**Mus musculus Tex2 – Testis-expressed protein 2**

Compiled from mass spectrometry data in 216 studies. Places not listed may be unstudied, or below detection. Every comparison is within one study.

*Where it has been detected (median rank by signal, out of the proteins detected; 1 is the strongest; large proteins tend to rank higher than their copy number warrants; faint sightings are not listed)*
- cancer-associated fibroblasts | rank 720 of 5500 (1 study)
- thymus | rank 1100 of 8000 (1 study)
- cardiac outflow tract | rank 980 of 6200 (1 study)
- B16 cells | rank 1100 of 5600 (1 study)
- hepatocytes | rank 1500 of 7100 (2 studies, 830 to 2100)
- forearm bone | rank 1600 of 6400 (1 study)
- ML-1 cells | rank 1700 of 7000 (1 study)
- liver sinusoidal endothelial cells | rank 1700 of 6500 (1 study)
- oocytes | rank 1300 of 3600 (2 studies, 680 to 1900)
- femur | rank 1700 of 6200 (1 study)
- pelvis | rank 1800 of 6100 (1 study)
- gastric epithelial cells | rank 1500 of 4400 (1 study)
- thalamus | rank 2100 of 8800 (1 study)
- tenocytes | rank 1900 of 6200 (1 study)
- Th17 cells | rank 1900 of 6000 (1 study)
- striatum | rank 2100 of 7200 (4 studies, 1200 to 3500)
- tendon | rank 1800 of 3600 (1 study)
- muscle | rank 1800 of 3500 (1 study)
- calvaria | rank 2100 of 4600 (1 study)
- 1-cell embryo | rank 1600 of 2500 (1 study)
- prefrontal cortex | rank 2500 of 6200 (3 studies, 2300 to 3000)
- colon epithelium (Mus musculus with Citrobacter rodentium) | rank 2500 of 6300 (1 study)
- dorsal root ganglion | rank 2900 of 7900 (3 studies, 1300 to 3500)
- cerebral cortex | rank 2600 of 6300 (5 studies, 1100 to 3700)
- MH22a cells | rank 2700 of 6300 (1 study)
- cortical neurons | rank 3000 of 7300 (2 studies, 1800 to 4100)
- brain | rank 2800 of 6000 (23 studies, middle half 1900 to 3300)
- testis | rank 3000 of 7200 (6 studies, 1200 to 6300)
- liver | rank 2700 of 5700 (49 studies, middle half 2100 to 3000)
- hippocampus | rank 2600 of 5000 (17 studies, middle half 2000 to 3400)
- full-grown oocytes | rank 2400 of 4200 (1 study)
- dentate gyrus | rank 2500 of 4700 (1 study)
- mini-oocytes | rank 2900 of 6000 (1 study)
- round spermatids | rank 2900 of 6100 (2 studies, 2600 to 3200)
- Ba/F3 cells | rank 2800 of 5700 (1 study)
- bone marrow inflammatory monocytes | rank 3100 of 6700 (1 study)
- mast cells | rank 3100 of 6600 (1 study)
- colon epithelial cells | rank 3100 of 6800 (3 studies, 2600 to 3700)
- T-cell blasts | rank 2400 of 4100 (1 study)
- LLC cells | rank 2800 of 5500 (1 study)
- Th2 cells | rank 3300 of 7200 (2 studies, 2300 to 4200)
- hippocampal neurons | rank 3500 of 8000 (1 study)
- liver endothelial cells | rank 2500 of 4100 (1 study)
- E0771 cells | rank 3000 of 6000 (1 study)
- muscle-tendon junction | rank 2400 of 3400 (1 study)
- LM3 cells | rank 3100 of 5800 (1 study)
- bEnd.3 cells | rank 3100 of 5600 (1 study)
- quadriceps muscle | rank 2700 of 4000 (1 study)
- forebrain | rank 3700 of 7600 (1 study)
- Neuro-2a cells | rank 3600 of 7200 (2 studies)
- bone marrow-derived macrophages | rank 3400 of 6500 (3 studies, 3000 to 3700)
- kidney | rank 3400 of 6200 (6 studies, 2100 to 5100)
- lung tumor | rank 3200 of 5500 (1 study)
- small intestine | rank 3600 of 6900 (1 study)
- nucleus accumbens | rank 3200 of 5400 (1 study)
- hypothalamus | rank 3600 of 6300 (3 studies, 3500 to 4000)
- spinal cord stem cell cultures | rank 4000 of 7700 (1 study)
- embryonic stem cells | rank 3900 of 7200 (3 studies, 3800 to 4000)
- pancreas | rank 4000 of 7400 (2 studies, 2700 to 5300)
- CD8+ T cells | rank 4000 of 7400 (4 studies, 3000 to 5500)
- right ventricle | rank 3300 of 4900 (1 study)
- cortex | rank 3900 of 6700 (1 study)
- left ventricle | rank 3300 of 4800 (1 study)
- sciatic nerve | rank 4000 of 7100 (2 studies, 3400 to 4600)
- B16-F10 cells | rank 4100 of 7400 (1 study)
- retina | rank 3500 of 5200 (2 studies, 1900 to 5100)
- spermatocytes | rank 4300 of 7000 (1 study)
- BV-2 cells | rank 4300 of 7100 (2 studies, 3100 to 5500)
- kidney tubules | rank 3900 of 5600 (1 study)
- blood progenitor cells | rank 4800 of 8300 (1 study)
- glomerulus | rank 4500 of 7200 (2 studies, 4000 to 4900)
- microglia | rank 4800 of 8300 (2 studies, 4100 to 5500)
- brown adipose tissue | rank 4100 of 6100 (3 studies, 3400 to 4600)
- visceral adipose tissue | rank 5000 of 8700 (1 study)
- brain endothelial cells | rank 4600 of 7200 (1 study)
- cytotoxic T cells | rank 4300 of 6400 (2 studies, 4100 to 4600)
- T cells | rank 4700 of 7400 (1 study)
- gonadal adipose tissue | rank 4400 of 6400 (1 study)
- subcutaneous adipose tissue | rank 5100 of 8700 (1 study)
- spermatogonia | rank 4700 of 7300 (1 study)
- hematopoietic progenitor cells | rank 4600 of 6600 (1 study)
- stomach | rank 4800 of 7100 (1 study)
- NIH-3T3 cells | rank 4700 of 6800 (1 study)
- lung | rank 5500 of 9100 (3 studies, 4000 to 5600)
- hepatoma cells | rank 5400 of 8600 (1 study)
- lymph node T cells | rank 4900 of 7000 (1 study)
- embryonic fibroblasts | rank 5100 of 7700 (1 study)
- MIN6 cells | rank 5700 of 8300 (1 study)
- glomeruli | rank 6300 of 9700 (1 study)
- primary neurons | rank 6100 of 9200 (1 study)

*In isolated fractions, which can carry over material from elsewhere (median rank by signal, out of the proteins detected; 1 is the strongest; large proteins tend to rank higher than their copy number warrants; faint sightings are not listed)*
- cerebral cortex, synaptoneurosomes | rank 1800 of 8600 (1 study)
- bone marrow, membranes | rank 1800 of 8500 (1 study)
- small intestinal epithelial cells, membranes | rank 1600 of 6400 (1 study)
- striatum, synaptosomes | rank 1900 of 7800 (1 study)

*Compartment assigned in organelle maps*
- endoplasmic reticulum and golgi apparatus | E14TG2a cells

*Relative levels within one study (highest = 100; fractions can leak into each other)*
- liver 100, brain 75, kidney 57
- late 1-cell embryo 100, MII oocytes 79, late 2-cell embryo 79, 4-cell embryo 73, down to morula 27
- microglia 100, BV-2 cells 28, cultured microglia 13
- dorsal root ganglion 100, sciatic nerve 51, dorsal spinal cord 45, paw skin 40

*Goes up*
- 24 h starvation vs untreated [cultured Kras-driven mouse cancer cells (PMXS vector control line)]: 1.4x (n=3)
- CD3/CD28 activation for 48 h vs non-stimulated, empty vector [primary CD4+ T cells from mice transduced with an empty vector]: 1.7x (n=4)
- DSS colitis day 10 vs healthy [decellularized extracellular matrix of colon from mice]: 3.5x (n=5)
- DSS colitis day 80 vs healthy [decellularized extracellular matrix of colon from mice]: 4.8x (n=5)
- Usp30 knockout vs wild type, IL-2 maintained [in vitro activated cytotoxic T lymphocytes from mouse, maintained in IL-2]: 1.8x (n=4)
- Usp30 knockout vs wild type, both restimulated with anti-CD3 for 4.5 h [in vitro activated cytotoxic T lymphocytes from mouse, maintained in IL-2]: 1.6x (n=4)
- Usp30 knockout vs wild type, both restimulated with anti-CD3 for 4.5 h plus cycloheximide [in vitro activated cytotoxic T lymphocytes from mouse, maintained in IL-2]: 1.6x (n=4)
- wild-type Citrobacter rodentium infection vs uninfected [intestinal epithelial cells isolated from the colon of mice]: 1.3x (n=2)
- 4 weeks vs 1 week of age [kidney of C57BL/6J mice]: 2.6x (n=10)
- hepatocyte-specific Atg7 knockout vs control [cytoplasmic fraction of livers from 3-month-old C57BL/6 mice]: 3.8x
- hepatocyte Atg7 knockout with p62 S351A vs control [cytoplasmic fraction of livers from 3-month-old C57BL/6 mice]: 2.5x
- postnatal day 5 vs day 2 [oocytes isolated from mouse ovaries]: 1.7x (n=6)
- Ube2h conditional knockout (Vav1-Cre) vs wild type [sorted blood reticulocytes of mice]: 1.7x (n=3)
- Maea conditional knockout (Vav1-Cre) vs wild type [sorted blood reticulocytes of mice]: 1.7x (n=2)
- round spermatids vs late diplotene spermatocytes [sorted male germ cells from mouse testis]: 2.3x (n=3)

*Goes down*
- 8-cell embryo vs 4-cell embryo [mouse oocytes and preimplantation embryos]: 1.5x (n=3)
- Compound 27 Elovl1 inhibitor (7 days) vs vehicle [membrane fraction of bone marrow cells from INR leukemic mice co-cultured with bone marrow endothelial cells]: 1.5x (n=3)
- p62 S351A knock-in vs p62 wild type, both with hepatocyte Atg7 knockout [cytoplasmic fraction of livers from 3-month-old C57BL/6 mice]: 1.5x
- p62 T352A knock-in vs p62 wild type, both with hepatocyte Atg7 knockout [cytoplasmic fraction of livers from 3-month-old C57BL/6 mice]: 3.2x
- 4-hydroxytamoxifen-induced Wnk1 deletion vs ethanol [Wnk1 fl/- MLL-AF9 mouse leukaemia cells grown in culture]: 1.3x (n=4)
- morula vs 8-cell embryo [mouse oocytes and preimplantation embryos]: 1.7x (n=3)
- cerulein-induced acute pancreatitis vs sham [pancreas of mice]: 1.5x (n=6)
- early diplotene vs late pachytene spermatocytes [sorted male germ cells from mouse testis]: 2x (n=3)
- retinoic acid (36 h) vs untreated [in vitro cultured undifferentiated spermatogonia from mouse testis]: 1.4x (n=3)
- Mov10l1 conditional knockout vs littermate control [testes of adult mice]: 4.3x (n=5)

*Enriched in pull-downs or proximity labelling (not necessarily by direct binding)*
- TRF2 ChIP vs IgG ChIP [ChIP pull-downs of crosslinked chromatin from mouse liver]: quantified only in TRF2 ChIP (n=4)

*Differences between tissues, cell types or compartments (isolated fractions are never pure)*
- dorsal spinal cord vs dorsal root ganglia [Mus musculus]: 2.2x lower (n=6)
- kidney vs brain [Mus musculus]: 1.3x lower (n=2)
- kidney vs brain [Mus musculus]: 1.4x lower (n=2)
- kidney vs liver, ZT10 [Mus musculus nuclear extract]: 2.2x lower (n=3)
- liver vs brain [Mus musculus]: 1.3x higher (n=2)
- lung vs liver, ZT10 [Mus musculus nuclear extract]: 3.4x lower (n=3)
- pDC vs cDC2 [Mus musculus]: 24x higher (n=4)
- exosomes vs parental cell lysate [Mus musculus T-cell blasts]: 3.8x higher (n=3)
- tendon vs central muscle [soleus muscle of mice, dissected into parts]: 2.4x higher (n=4)

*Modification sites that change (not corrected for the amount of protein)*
- S161 phosphorylation (Q6ZPJ0): JAK2 V617F vs wild-type JAK2, both untreated [mouse Ba/F3 pro-B cells expressing JAK2]: 1.6x higher (n=4)
- S169 phosphorylation (Q6ZPJ0): insulin stimulation vs no insulin, both untreated [3T3-L1 adipocytes differentiated in culture from fibroblasts]: 3.2x higher (n=4)
- S169 phosphorylation (Q6ZPJ0): dexamethasone vs untreated, both unstimulated [mouse 3T3-L1 adipocytes differentiated in culture]: 2x lower (n=4)
- S195 phosphorylation (Q6ZPJ0): chronic insulin vs untreated, both insulin-stimulated [mouse 3T3-L1 adipocytes differentiated in culture]: 1.6x higher (n=4)
- S195 phosphorylation (Q6ZPJ0): antimycin A vs untreated, both insulin-stimulated [mouse 3T3-L1 adipocytes differentiated in culture]: 2x lower (n=4)
- S195 phosphorylation (Q6ZPJ0): antimycin A vs untreated, both unstimulated [mouse 3T3-L1 adipocytes differentiated in culture]: 2.2x lower (n=4)
- S195 phosphorylation (Q6ZPJ0): BVD-523 vs no inhibitor, Erk1 R84S, day 3 [mouse NIH3T3 cell clones stably expressing human Erk1]: 3.6x lower (n=3)
- S203 phosphorylation (Q6ZPJ0): ruxolitinib and EPO vs EPO alone, wild-type JAK2 [mouse Ba/F3 pro-B cells expressing JAK2]: quantified only in WT RUX+EPO (n=4)
- S221 phosphorylation (Q6ZPJ0): antimycin A vs untreated, both insulin-stimulated [mouse 3T3-L1 adipocytes differentiated in culture]: 1.7x lower (n=4)
- S221 phosphorylation (Q6ZPJ0): antimycin A vs untreated, both unstimulated [mouse 3T3-L1 adipocytes differentiated in culture]: 2x lower (n=4)
- S265 phosphorylation (Q6ZPJ0): BCNU and auranofin (2 h) vs untreated, both without insulin [3T3-L1 adipocytes differentiated in culture from fibroblasts]: 1.9x higher (n=4)
- S265 phosphorylation (Q6ZPJ0): insulin stimulation vs no insulin, both untreated [3T3-L1 adipocytes differentiated in culture from fibroblasts]: 3.9x higher (n=4)
- S265 phosphorylation (Q6ZPJ0): insulin (100 nM, 10 min) vs no insulin, in control cells [mouse 3T3-L1 adipocytes differentiated in culture]: 14x higher (n=6)
- S265 phosphorylation (Q6ZPJ0): insulin (100 nM, 10 min) vs no insulin, in dexamethasone-treated cells [mouse 3T3-L1 adipocytes differentiated in culture]: 13x higher (n=4)
- S265 phosphorylation (Q6ZPJ0): insulin (100 nM, 10 min) vs no insulin, in MPQ-treated cells [mouse 3T3-L1 adipocytes differentiated in culture]: 18x higher (n=4)
- S265 phosphorylation (Q6ZPJ0): chronic insulin vs untreated, both insulin-stimulated [mouse 3T3-L1 adipocytes differentiated in culture]: 2.6x lower (n=4)
- S265 phosphorylation (Q6ZPJ0): JAK2 V617F vs wild-type JAK2, both untreated [mouse Ba/F3 pro-B cells expressing JAK2]: 2.4x higher (n=4)
- S265 phosphorylation (Q6ZPJ0): ruxolitinib and EPO vs EPO alone, wild-type JAK2 [mouse Ba/F3 pro-B cells expressing JAK2]: 1.5x lower (n=4)
- S265 phosphorylation (Q6ZPJ0): Ybx1 shRNA knockdown vs non-targeting shRNA [mouse Ba/F3 pro-B cells expressing JAK2 V617F]: 3.4x lower (n=4)
- S265 phosphorylation (Q6ZPJ0): quizartinib (1.5 h) vs untreated [mouse Ba/F3 cells expressing FLT3-ITD with the insertion in the juxtamembrane domain]: 4.8x lower (n=4)
- S265 phosphorylation (Q6ZPJ0): quizartinib (24 h) vs untreated [mouse Ba/F3 cells expressing FLT3-ITD with the insertion in the juxtamembrane domain]: 4.4x lower (n=4)
- S265 phosphorylation (Q6ZPJ0): quizartinib (24 h) vs untreated [mouse Ba/F3 cells expressing FLT3-ITD with the insertion in the tyrosine kinase domain]: 4.7x lower (n=4)
- S265 phosphorylation (Q6ZPJ0): HBSS starvation (1 h) vs fed DMEM, in ULK1-re-expressing cells [ULK1/ULK2 double knockout mouse embryonic fibroblasts]: 1.9x lower (n=5)
- S265 phosphorylation (Q6ZPJ0): 4OHT induction of cRAF-ErT2 (2 h) vs non-induced, both with DMSO [Erk1-knockout, Erk2-null mouse embryonic stem cells expressing analogue-sensitive Erk2 Q103A and inducible cRAF-ErT2]: 1.5x higher (n=3)
- S265 phosphorylation (Q6ZPJ0): long-acting glucagon analogue vs vehicle, wild type on high-fat diet [liver of mice]: 2.1x lower (n=4)
- S269 phosphorylation (Q6ZPJ0): insulin stimulation vs no insulin, both untreated [3T3-L1 adipocytes differentiated in culture from fibroblasts]: 7.9x higher (n=4)
- S269 phosphorylation (Q6ZPJ0): insulin (100 nM, 10 min) vs no insulin, in control cells [mouse 3T3-L1 adipocytes differentiated in culture]: 28x higher (n=6)
- S269 phosphorylation (Q6ZPJ0): JAK2 V617F vs wild-type JAK2, both untreated [mouse Ba/F3 pro-B cells expressing JAK2]: 6.5x higher (n=4)
- S269 phosphorylation (Q6ZPJ0): EPO vs untreated, wild-type JAK2 [mouse Ba/F3 pro-B cells expressing JAK2]: 3.3x higher (n=4)
- S269 phosphorylation (Q6ZPJ0): ruxolitinib and EPO vs EPO alone, wild-type JAK2 [mouse Ba/F3 pro-B cells expressing JAK2]: 2x lower (n=4)
- S269 phosphorylation (Q6ZPJ0): Ybx1 shRNA knockdown vs non-targeting shRNA [mouse Ba/F3 pro-B cells expressing JAK2 V617F]: quantified only in shNT control (n=4)
- S269 phosphorylation (Q6ZPJ0): quizartinib (1.5 h) vs untreated [mouse Ba/F3 cells expressing FLT3-ITD with the insertion in the juxtamembrane domain]: 4.6x lower (n=4)
- S269 phosphorylation (Q6ZPJ0): quizartinib (24 h) vs untreated [mouse Ba/F3 cells expressing FLT3-ITD with the insertion in the juxtamembrane domain]: 5.4x lower (n=4)
- S269 phosphorylation (Q6ZPJ0): 30 min of epiblast-like cell induction vs untreated [mouse embryonic stem cells (E14TG2a) differentiated towards epiblast-like cells]: 11x higher (n=4)
- S269 phosphorylation (Q6ZPJ0): 4OHT induction of cRAF-ErT2 (2 h) vs non-induced, both with DMSO [Erk1-knockout, Erk2-null mouse embryonic stem cells expressing analogue-sensitive Erk2 Q103A and inducible cRAF-ErT2]: 2.5x higher (n=3)
- S269 phosphorylation (Q6ZPJ0): 1-NM-PP1 vs DMSO pretreatment, both with 4OHT induction [Erk1-knockout, Erk2-null mouse embryonic stem cells expressing analogue-sensitive Erk2 Q103A and inducible cRAF-ErT2]: 1.8x lower (n=3)
- S294 phosphorylation (Q6ZPJ0): insulin (100 nM, 10 min) vs no insulin, in control cells [mouse 3T3-L1 adipocytes differentiated in culture]: 2.3x lower (n=6)
- S294 phosphorylation (Q6ZPJ0): insulin (100 nM, 10 min) vs no insulin, in dexamethasone-treated cells [mouse 3T3-L1 adipocytes differentiated in culture]: 1.9x lower (n=4)
- S294 phosphorylation (Q6ZPJ0): insulin (100 nM, 10 min) vs no insulin, in TNF-treated cells [mouse 3T3-L1 adipocytes differentiated in culture]: 2.2x lower (n=4)
- S294 phosphorylation (Q6ZPJ0): insulin (100 nM, 10 min) vs no insulin, in MPQ-treated cells [mouse 3T3-L1 adipocytes differentiated in culture]: 2.4x lower (n=4); this study has 2 more such comparisons
- S294 phosphorylation (Q6ZPJ0): compound 258 (2 h) vs vehicle (2 h) [muscle bundles of mice]: 3.7x higher (n=5)
- S294 phosphorylation (Q6ZPJ0): compound 258 (30 min) vs vehicle (30 min) [muscle bundles of mice]: 2.4x higher (n=5)
- S536 phosphorylation (Q6ZPJ0): pilocarpine-induced status epilepticus vs mock treatment, both 4 h after, diazepam given to both [hippocampus of adult male C57BL/6N mice]: 1.3x higher (n=4)
- S591 phosphorylation (Q6ZPJ0): long-acting glucagon analogue vs vehicle, chow diet [liver of mice]: 5.9x higher (n=4)
- S733 phosphorylation (Q6ZPJ0): BVD-523 vs no inhibitor, Erk1 R84S, day 3 [mouse NIH3T3 cell clones stably expressing human Erk1]: 2.6x lower (n=3)
- S737 phosphorylation (Q6ZPJ0): Ybx1 shRNA knockdown vs non-targeting shRNA [mouse Ba/F3 pro-B cells expressing JAK2 V617F]: 20x lower (n=4)
- S745 phosphorylation (Q6ZPJ0): Ybx1 shRNA knockdown vs non-targeting shRNA [mouse Ba/F3 pro-B cells expressing JAK2 V617F]: 12x lower (n=4)
- S745 phosphorylation (Q6ZPJ0): high KCl (56 mM, 5 min) vs low KCl (5.6 mM, 5 min) [cultured hippocampal neurons from mouse embryos (DIV21)]: 1.7x lower (n=4)
- S791 phosphorylation (Q6ZPJ0): dexamethasone vs untreated, both unstimulated [mouse 3T3-L1 adipocytes differentiated in culture]: 1.7x lower (n=4)
- S791 phosphorylation (Q6ZPJ0): 4OHT induction of cRAF-ErT2 (2 h) vs non-induced, both with DMSO [Erk1-knockout, Erk2-null mouse embryonic stem cells expressing analogue-sensitive Erk2 Q103A and inducible cRAF-ErT2]: 1.4x lower (n=3)
- S795 phosphorylation (Q6ZPJ0): LY2090314 (100 nM, 20 min) vs DMSO [mouse 3T3-L1 adipocytes differentiated in culture]: 1.9x higher (n=4)
- S795 phosphorylation (Q6ZPJ0): 32 °C vs 37 °C, both in 350 mOsm/l medium [quiescent primary lung fibroblasts from mice, grown to confluence in culture]: 1.5x higher (n=2)
- S799 phosphorylation (Q6ZPJ0): 32 °C vs 37 °C, both in 350 mOsm/l medium [quiescent primary lung fibroblasts from mice, grown to confluence in culture]: 1.5x higher (n=2)
- S802 phosphorylation (Q6ZPJ0): 72 h of epiblast-like cell induction vs untreated [mouse embryonic stem cells (E14TG2a) differentiated towards epiblast-like cells]: 14x lower (n=4)
- S802+S803 phosphorylation (Q6ZPJ0): TrkC D240A;D242A knock-in vs wild type [cortex of 4-6 week-old mice]: 1.6x lower (n=4)
- S803 phosphorylation (Q6ZPJ0): dexamethasone vs untreated, both unstimulated [mouse 3T3-L1 adipocytes differentiated in culture]: 2.7x lower (n=4)
- T261 phosphorylation (Q6ZPJ0): BCNU and auranofin (2 h) vs untreated, both without insulin [3T3-L1 adipocytes differentiated in culture from fibroblasts]: 1.9x higher (n=4)
- T261 phosphorylation (Q6ZPJ0): LY2090314 (100 nM, 20 min) vs DMSO [mouse 3T3-L1 adipocytes differentiated in culture]: quantified only in DMSO control (n=4)
- T261 phosphorylation (Q6ZPJ0): JAK2 V617F vs wild-type JAK2, both untreated [mouse Ba/F3 pro-B cells expressing JAK2]: 1.6x higher (n=4)
- T261 phosphorylation (Q6ZPJ0): 1-NM-PP1 vs DMSO pretreatment, both with 4OHT induction [Erk1-knockout, Erk2-null mouse embryonic stem cells expressing analogue-sensitive Erk2 Q103A and inducible cRAF-ErT2]: 2.6x higher (n=3)
- T268 phosphorylation (Q6ZPJ0): insulin (100 nM, 10 min) vs no insulin, in control cells [mouse 3T3-L1 adipocytes differentiated in culture]: 11x higher (n=6)
- T268 phosphorylation (Q6ZPJ0): insulin (100 nM, 10 min) vs no insulin, in MPQ-treated cells [mouse 3T3-L1 adipocytes differentiated in culture]: 36x higher (n=4)